## CHLRE_12g490000v5 S1 motif domain-containing protein in Chlamydomonas reinhardtii

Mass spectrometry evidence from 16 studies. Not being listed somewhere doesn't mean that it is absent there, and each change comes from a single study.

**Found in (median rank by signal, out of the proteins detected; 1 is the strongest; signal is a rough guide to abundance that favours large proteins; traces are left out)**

  cultured cells	no. 700 of 2400 (14 studies, middle half 530 to 780)

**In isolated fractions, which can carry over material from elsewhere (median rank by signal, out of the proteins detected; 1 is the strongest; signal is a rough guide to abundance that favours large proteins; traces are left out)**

  cultured cells, membranes	no. 290 of 1800 (1 study)
  cultured cells, thylakoids	no. 540 of 2200 (1 study)